## Neurospora crassa NCU11297 (Very-long-chain 3-oxoacyl-CoA reductase) [Q7RYE5]

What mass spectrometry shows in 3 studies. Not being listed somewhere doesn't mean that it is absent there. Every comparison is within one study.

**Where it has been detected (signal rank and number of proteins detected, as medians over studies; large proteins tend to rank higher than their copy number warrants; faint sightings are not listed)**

mycelium: #1200 of 3600 (1 study)
cultured cells: #1300 of 3200 (2 studies, 1000 to 1700)
conidia: #1600 of 3600 (1 study)